UV excision repair protein RAD23 (BV898_03001), Hypsibius exemplaris

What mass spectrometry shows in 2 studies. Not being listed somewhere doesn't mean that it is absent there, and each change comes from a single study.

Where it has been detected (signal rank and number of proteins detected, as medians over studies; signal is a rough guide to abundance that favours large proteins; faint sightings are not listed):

* whole organism	no. 820 of 2700 (1 study)
* whole body	no. 870 of 2000 (1 study)

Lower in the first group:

* whole adult Hypsibius exemplaris tardigrades | 500 Gy gamma irradiation with 18 h recovery vs untreated | 2.3x (n=3)